Salmo salar LOC106600981, LIM and SH3 domain protein 1 [A0A1S3R945]

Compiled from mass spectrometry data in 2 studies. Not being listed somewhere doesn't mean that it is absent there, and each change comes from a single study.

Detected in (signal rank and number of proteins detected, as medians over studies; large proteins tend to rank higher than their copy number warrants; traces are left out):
- pituitary gland | #430 of 9400 (1 study)
- cerebellum | #470 of 9300 (1 study)
- telencephalon | #570 of 9700 (1 study)
- optic tectum | #600 of 9400 (1 study)
- medulla oblongata | #670 of 9100 (1 study)
- skin mucus | #370 of 860 (1 study)